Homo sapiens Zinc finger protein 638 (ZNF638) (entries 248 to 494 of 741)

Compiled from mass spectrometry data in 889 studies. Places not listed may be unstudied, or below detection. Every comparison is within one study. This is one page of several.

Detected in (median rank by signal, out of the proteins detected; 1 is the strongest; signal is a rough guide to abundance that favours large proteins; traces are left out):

- proximal tubular epithelial cells  rank 1800 of 6400 (1 study)
- iPSC-derived myoblasts  rank 1700 of 5700 (1 study)
- ME-1 cells  rank 1700 of 5800 (1 study)
- BT-549 cells  rank 1700 of 5900 (4 studies, 970 to 2200)
- dermal fibroblasts  rank 1800 of 6200 (4 studies, 390 to 4000)
- NB4 cells  rank 1600 of 4900 (2 studies, 1300 to 1900)
- GP2d cells  rank 1800 of 6200 (1 study)
- MDA-MB-231 cells  rank 1700 of 5600 (21 studies, middle half 960 to 2500)
- LGG275 astrocytoma cells  rank 1700 of 5300 (1 study)
- HSMM-C3 cells  rank 1500 of 4100 (1 study)
- LPS141 cells  rank 1900 of 6600 (1 study)
- H441 cells  rank 2000 of 7600 (3 studies, 1600 to 2900)
- glioma stem cells  rank 2100 of 8500 (2 studies, 1600 to 2600)
- OVCAR-8 cells  rank 1800 of 6300 (2 studies, 620 to 3000)
- SW1990 cells  rank 1900 of 7000 (1 study)
- ChiPS4 cells  rank 1400 of 3900 (1 study)
- mammary epithelial and breast cancer cell lines  rank 1500 of 4300 (1 study)
- skin tumor  rank 1900 of 6500 (1 study)
- OV231 cells  rank 2000 of 7200 (1 study)
- RD cells  rank 2100 of 7700 (2 studies, 1400 to 2700)
- T47D cells  rank 1800 of 5700 (4 studies, 690 to 3000)
- SK-N-SH cells (Homo sapiens with Severe acute respiratory syndrome coronavirus 2)  rank 1600 of 4600 (1 study)
- brainstem organoids  rank 1300 of 3000 (1 study)
- SU-DIPGXIII cells  rank 1200 of 2600 (1 study)
- HEK293T cells (Homo sapiens with Severe acute respiratory syndrome coronavirus 2)  rank 1700 of 5200 (1 study)
- LNCaP cells  rank 1800 of 6000 (7 studies, 1700 to 3500)
- KM12SM cells  rank 1900 of 6700 (1 study)
- SaOS-2 cells  rank 1800 of 5400 (2 studies, 1400 to 2100)
- seminal vesicle  rank 1000 of 1800 (1 study)
- DU145 cells  rank 1900 of 6000 (1 study)
- WM239A cells  rank 2000 of 7200 (1 study)
- NBL-S cells  rank 1500 of 3900 (1 study)
- melanoma  rank 2100 of 7300 (3 studies, 1700 to 3300)
- NCI-H23 cells  rank 1900 of 6100 (2 studies, 760 to 3000)
- GAMG cells  rank 2000 of 7000 (2 studies, 2000 to 2100)
- HMC3 cells  rank 2200 of 8100 (2 studies, 1800 to 2600)
- pancreatic tumor  rank 2200 of 8200 (2 studies)
- A549 cells (Homo sapiens with Influenza A virus)  rank 2100 of 7100 (4 studies, 650 to 2800)
- dermal microvascular endothelial cells  rank 2000 of 6700 (2 studies, 760 to 3300)
- hTERT RPE-1 cells  rank 2100 of 7100 (3 studies, 570 to 2700)
- H460 cells  rank 1700 of 4800 (2 studies, 1000 to 2400)
- PEO1 cells  rank 2000 of 6300 (1 study)
- SK-N-BE(2) cells  rank 2000 of 6600 (2 studies, 920 to 3100)
- DKFZ-BT66 cells  rank 1900 of 5700 (1 study)
- intermediate monocytes  rank 1600 of 4100 (1 study)
- neurons  rank 1900 of 5800 (1 study)
- cerebral organoids  rank 2000 of 6500 (6 studies, 1700 to 2400)
- iPSC-derived retinal pigment epithelium  rank 2200 of 7600 (1 study)
- LS174T cells  rank 1900 of 6000 (1 study)
- H1299 cells  rank 2100 of 7300 (3 studies, 1300 to 2600)
- acute myeloid leukemia cells  rank 1600 of 4300 (1 study)
- HD-MB03 cells  rank 1600 of 4300 (2 studies, 1600 to 1700)
- H4 cells  rank 1800 of 5100 (1 study)
- nasal epithelium ALI culture  rank 1600 of 4300 (1 study)
- breast tumor  rank 1700 of 4600 (5 studies, 1600 to 2400)
- iPSC-derived cardiomyocyte differentiation culture  rank 1700 of 4400 (1 study)
- Expi293F cells  rank 1500 of 3400 (1 study)
- neural stem cell spheroids  rank 1300 of 2600 (1 study)
- DLD-1 cells  rank 1900 of 5600 (6 studies, 1300 to 2800)
- CHME3 cells  rank 1600 of 3800 (1 study)
- CD4+ T cells  rank 2200 of 7700 (2 studies, 1400 to 3100)
- THP-1 cells  rank 2000 of 5900 (13 studies, middle half 1600 to 2100)
- iPSC-derived cardioids  rank 1700 of 4600 (1 study)
- 451Lu cells  rank 1600 of 4000 (1 study)
- colorectal cancer organoids  rank 2100 of 6300 (2 studies, 680 to 3400)
- GSC456 glioblastoma stem cells  rank 2200 of 7000 (1 study)
- AML cells  rank 2000 of 5800 (4 studies, 790 to 3800)
- Jurkat cells  rank 2100 of 6500 (14 studies, middle half 1500 to 2700)
- fibroblastic foci  rank 1400 of 2700 (1 study)
- A2780 cells  rank 2200 of 7300 (3 studies, 1800 to 3100)
- PL-21 cells  rank 2000 of 5700 (1 study)
- C-28/I2 cells  rank 1600 of 3800 (1 study)
- cortical organoids  rank 1800 of 4900 (3 studies, 550 to 2000)
- QBI-293 cells  rank 2200 of 7000 (1 study)
- HepG2 cells  rank 2100 of 6400 (18 studies, middle half 1400 to 2800)
- nasal epithelium ALI culture (Homo sapiens with Severe acute respiratory syndrome coronavirus 2)  rank 1700 of 4300 (1 study)
- granulosa cells  rank 1900 of 5200 (2 studies, 1800 to 2000)
- Ewing sarcoma cells  rank 2300 of 7300 (1 study)
- prefrontal cortex  rank 2500 of 8500 (1 study)
- heart left ventricle  rank 1900 of 5300 (2 studies, 520 to 3400)
- OKF6/TERT1 cells  rank 1700 of 4100 (1 study)
- iPSC-derived macrophages  rank 2500 of 9100 (1 study)
- K562 cells  rank 2100 of 6200 (19 studies, middle half 1100 to 2400)
- MDA-MB-435 cells  rank 1200 of 2000 (1 study)
- LM3 cells  rank 1900 of 5300 (1 study)
- U251 cells  rank 2200 of 6600 (2 studies, 2100 to 2300)
- hepatocytes  rank 1900 of 5100 (3 studies, 970 to 2300)
- double-positive cells  rank 2000 of 5800 (1 study)
- diffuse intrinsic pontine glioma cells  rank 1400 of 2600 (1 study)
- PNT1A cells  rank 2000 of 5300 (1 study)
- UM-UC-3 cells  rank 1900 of 5200 (1 study)
- ovarian carcinoma  rank 1800 of 4400 (1 study)
- JeKo-1 cells  rank 2000 of 5500 (1 study)
- ovarian tumor  rank 2300 of 7300 (3 studies, 1500 to 3600)
- coronary artery smooth muscle cells  rank 1700 of 4000 (1 study)
- NCI-H292 cells  rank 2100 of 6000 (1 study)
- SK-OV-3 cells  rank 1900 of 4800 (3 studies, 910 to 2300)
- HGEK-16 gingival keratinocytes (Homo sapiens with Aggregatibacter actinomycetemcomitans)  rank 1600 of 3300 (1 study)
- RPTEC/TERT1 cells  rank 1700 of 4000 (1 study)
- T-REx-293 cells  rank 2300 of 7100 (2 studies, 1800 to 2900)
- DKFZ-BT40 cells  rank 2100 of 5600 (1 study)
- bronchial epithelial cells  rank 2100 of 5500 (1 study)
- cholangiocytes  rank 2500 of 7500 (1 study)
- MCF10A cells  rank 2400 of 7200 (5 studies, 620 to 2700)
- JHOC-5 cells  rank 2400 of 6900 (2 studies, 1900 to 2800)
- SK-MEL-2 cells  rank 2300 of 6600 (1 study)
- synovial membrane  rank 2400 of 7000 (1 study)
- peripheral blood leukocytes  rank 1800 of 4100 (1 study)
- CHP-212 cells  rank 1300 of 1900 (1 study)
- skin fibroblasts  rank 1800 of 4100 (3 studies, 1500 to 2500)
- HFF-1 cells  rank 2500 of 7200 (2 studies, 2000 to 2900)
- NIH:OVCAR-3 cells  rank 2000 of 4900 (1 study)
- colon cancer cells  rank 2300 of 6100 (1 study)
- soleus muscle  rank 2200 of 5800 (1 study)
- telencephalic organoids  rank 2300 of 5900 (1 study)
- IGROV1 cells  rank 2100 of 5200 (1 study)
- thymus  rank 1600 of 3100 (1 study)
- cardiac organoids  rank 2100 of 5200 (2 studies, 2100 to 2200)
- monocytes  rank 1800 of 3900 (1 study)
- cancer-associated fibroblasts  rank 2400 of 6700 (2 studies, 1700 to 3200)
- 1411H cells  rank 1400 of 2100 (1 study)
- lung tumor  rank 2100 of 4700 (3 studies, 480 to 2500)
- BT-474 cells  rank 2300 of 5800 (4 studies, 400 to 2800)
- NCI-H2030 cells  rank 2300 of 5600 (2 studies, 2100 to 2400)
- choroid plexus organoids  rank 2400 of 6300 (1 study)
- iPSC-derived midbrain progenitor cells  rank 2500 of 6700 (1 study)
- MO3.13 cells  rank 1500 of 2400 (2 studies, 1100 to 1900)
- A375 cells  rank 2400 of 6000 (13 studies, middle half 2000 to 2700)
- NCI-H838 cells  rank 1700 of 3100 (1 study)
- Ramos cells  rank 2300 of 5500 (4 studies, 1600 to 3100)
- liver  rank 2400 of 6200 (4 studies, 2200 to 3500)
- liver sinusoidal endothelial cells  rank 2500 of 6800 (1 study)
- MV4-11 cells  rank 2400 of 6300 (6 studies, 1500 to 3700)
- gingival fibroblasts (Homo sapiens with Human alphaherpesvirus 1)  rank 2200 of 5200 (1 study)
- induced hepatocytes  rank 2400 of 5900 (1 study)
- mobilized peripheral blood CD34+ cells  rank 2800 of 8300 (1 study)
- bladder cancer cell lines  rank 2200 of 4900 (1 study)
- THP-1 cells (Homo sapiens with Semliki Forest virus)  rank 2200 of 4900 (1 study)
- neuroblastoma cells  rank 1900 of 3800 (1 study)
- N/TERT keratinocytes  rank 2100 of 4700 (1 study)
- LUHMES cells  rank 2100 of 4700 (2 studies, 1800 to 2400)
- bronchial epithelial cells (Homo sapiens with Severe acute respiratory syndrome coronavirus 2)  rank 2300 of 5400 (1 study)
- differentiated neural progenitor cells  rank 2400 of 5900 (1 study)
- SW1463 cells  rank 2900 of 8600 (1 study)
- hCMEC/D3 cells  rank 2300 of 5500 (2 studies, 2200 to 2500)
- A549-ACE2 cells (Homo sapiens with Severe acute respiratory syndrome-related coronavirus)  rank 2400 of 5700 (1 study)
- HFF-1 cells (Homo sapiens with Human betaherpesvirus 5)  rank 2200 of 5100 (1 study)
- CD4+CCR6+ T cells  rank 2200 of 5000 (1 study)
- HSC-6 cells  rank 1800 of 3200 (1 study)
- NCI-H660 cells  rank 3100 of 9500 (1 study)
- pluripotent stem cells  rank 2400 of 5600 (1 study)
- CHLA-266 cells  rank 1700 of 2700 (1 study)
- CD8+ CAR-T cells  rank 2500 of 6400 (1 study)
- Burkitt lymphoma tumor  rank 2200 of 4900 (1 study)
- chronic lymphocytic leukemia cells  rank 2000 of 4000 (2 studies, 1600 to 2500)
- tumor pericytes  rank 2400 of 5600 (1 study)
- SK-MEL-147 cells  rank 2900 of 8000 (1 study)
- skin-derived mast cells  rank 2000 of 4100 (1 study)
- pancreas  rank 2500 of 6200 (3 studies, 1300 to 2900)
- CaOV3 cells  rank 2300 of 5000 (1 study)
- CD34+ bone marrow cells  rank 2100 of 4100 (1 study)
- IMR-32 cells  rank 1800 of 3200 (1 study)
- brain endothelial cells  rank 3000 of 8500 (1 study)
- BxPC-3 cells  rank 1900 of 3400 (2 studies)
- brain microvascular endothelial cells  rank 2400 of 5300 (3 studies, 2200 to 3100)
- aortic endothelial cells  rank 3000 of 8600 (1 study)
- KMS-34 cells  rank 2200 of 4700 (1 study)
- colon organoids  rank 2400 of 5400 (2 studies, 2200 to 2600)
- kidney cortex  rank 2600 of 6200 (1 study)
- spleen  rank 1900 of 3200 (1 study)
- skeletal muscle fibers  rank 1800 of 3200 (1 study)
- iPSC-derived endothelial cells  rank 2700 of 6700 (1 study)
- EA.hy926 cells  rank 2900 of 7900 (2 studies, 2000 to 3800)
- iPSC-derived dopaminergic neurons  rank 3100 of 8800 (1 study)
- A431/CCKBR cells  rank 1900 of 3500 (1 study)
- T cells  rank 2400 of 5400 (1 study)
- bronchial epithelial cells (Homo sapiens with Severe acute respiratory syndrome-related coronavirus)  rank 2400 of 5400 (1 study)
- KURAMOCHI cells  rank 2400 of 5100 (1 study)
- frontal lobe  rank 1800 of 3000 (1 study)
- HBEC3-KT cells  rank 2300 of 4600 (1 study)
- Patu-T cells  rank 1700 of 2800 (1 study)
- breast  rank 2700 of 6600 (2 studies, 820 to 4600)
- HPB-ALL cells  rank 1900 of 3200 (1 study)
- prostate cancer organoids  rank 2800 of 7100 (1 study)
- stem cell-derived islets  rank 2300 of 4700 (1 study)
- RERF-LC-KJ cells  rank 1900 of 3300 (1 study)
- articular chondrocytes  rank 2900 of 7200 (1 study)
- differentiated neurons  rank 1900 of 3200 (1 study)
- leukemic stem/progenitor cells  rank 3000 of 7800 (1 study)
- THP-1 macrophages  rank 2500 of 5200 (4 studies, 950 to 3300)
- HEL cells  rank 2500 of 5500 (1 study)
- kidney endothelial cells  rank 3200 of 8500 (1 study)
- lung endothelial cells  rank 3200 of 8500 (1 study)
- HUVEC  rank 2800 of 6500 (5 studies, 1900 to 3000)
- PC-3 cells  rank 2800 of 6400 (9 studies, middle half 2100 to 3000)
- iPSC-derived cardiomyocytes  rank 2800 of 6200 (5 studies, 1400 to 2800)
- BLM cells  rank 3100 of 7700 (1 study)
- OE33 cells  rank 2600 of 5500 (1 study)
- HPNE cells  rank 2500 of 4900 (1 study)
- OV81.2 cells  rank 3000 of 7200 (1 study)
- low-grade serous ovarian cancer cells  rank 2000 of 3400 (1 study)
- iPSC-derived astrocytes  rank 2900 of 6800 (4 studies, 1600 to 3200)
- neuroepithelial stem cells  rank 2000 of 3200 (1 study)
- AC16 cells (Homo sapiens with Severe acute respiratory syndrome coronavirus 2)  rank 2300 of 4400 (1 study)
- RPE1 cells  rank 2500 of 5100 (2 studies, 2200 to 2800)
- SNU-387 cells  rank 2800 of 6300 (2 studies, 1800 to 3800)
- adrenal gland  rank 3000 of 6900 (2 studies, 2400 to 3500)
- prostate tumor orthograft (Homo sapiens with Mus musculus)  rank 2000 of 3100 (1 study)
- pancreatic islets  rank 2400 of 4700 (3 studies, 1600 to 2900)
- KGN cells  rank 2300 of 4100 (1 study)
- BE(2)-C cells  rank 3100 of 7400 (1 study)
- OVSAHO cells  rank 2600 of 5000 (1 study)
- EBC-1 cells  rank 3100 of 7100 (1 study)
- memory T cells  rank 2700 of 5500 (1 study)
- liver endothelial cells  rank 3400 of 8400 (1 study)
- naive T cells  rank 2700 of 5400 (1 study)
- Flp-In 293 cells  rank 3200 of 7700 (1 study)
- ES-2 cells  rank 2600 of 4800 (1 study)
- NLF cells  rank 2200 of 3600 (1 study)
- A375R cells  rank 2800 of 5600 (1 study)
- aortic smooth muscle cells  rank 2700 of 5300 (1 study)
- endothelial cells  rank 2400 of 4300 (1 study)
- blastocyst  rank 2800 of 5800 (1 study)
- Panc-1 cells  rank 3000 of 6600 (5 studies, 1400 to 3700)
- colorectal tumor  rank 3400 of 8000 (2 studies, 2500 to 4300)
- trophoblast stem cells  rank 2700 of 5200 (2 studies, 1300 to 4200)
- MUTZ-3 cells  rank 2400 of 4200 (1 study)
- lymphoma cell lines  rank 3600 of 9100 (1 study)
- colorectal adenoma  rank 3000 of 6300 (2 studies)
- H4 neuroglioma cells  rank 2200 of 3500 (1 study)
- HMy2.C1R cells  rank 3400 of 7700 (1 study)
- OMM2.5 cells  rank 2200 of 3400 (1 study)
- cardiac endothelial cells  rank 3500 of 8400 (1 study)
- NCI-H1975 cells  rank 3400 of 7900 (1 study)
- dermal lymphatic endothelial cells  rank 2600 of 4600 (1 study)
- BJ-5ta cells  rank 3100 of 6400 (1 study)
- brain  rank 3100 of 6300 (1 study)
- UPMM3 cells  rank 2200 of 3200 (1 study)
- blood outgrowth endothelial cells  rank 3600 of 8300 (1 study)
- pancreatic tumor epithelium  rank 2200 of 3200 (1 study)
- MelJuSo cells  rank 3200 of 6700 (1 study)
- monocyte-derived macrophages  rank 3000 of 5800 (4 studies, 1700 to 3700)
- white matter  rank 3300 of 6900 (1 study)
- umbilical vein endothelial cells  rank 3000 of 5900 (3 studies, 2500 to 3200)
- teratoma  rank 2300 of 3400 (1 study)
- patient-derived tumoroids  rank 3200 of 6600 (1 study)
- anterior lens capsule  rank 2900 of 5500 (1 study)